# Rattus norvegicus Odf1, Outer dense fiber protein 1

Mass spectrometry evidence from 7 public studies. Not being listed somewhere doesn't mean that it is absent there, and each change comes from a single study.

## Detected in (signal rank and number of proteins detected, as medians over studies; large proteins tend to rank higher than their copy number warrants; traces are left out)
* testis — #37 of 3000 (4 studies, 16 to 67)
* urine — #720 of 1900 (1 study)
* spermatids — #2200 of 4200 (1 study)

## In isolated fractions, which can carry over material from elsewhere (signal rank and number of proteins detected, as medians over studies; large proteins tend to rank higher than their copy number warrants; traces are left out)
* spermatids, manchette — #420 of 1700 (1 study)

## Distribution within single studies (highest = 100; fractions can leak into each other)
* testis 100, spleen 1
* testis 100

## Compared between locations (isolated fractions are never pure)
* Rattus norvegicus; testis vs liver, both fresh frozen: quantified only in testis frozen (n=4)
* Rattus norvegicus; testis vs kidney: quantified only in testis (n=4)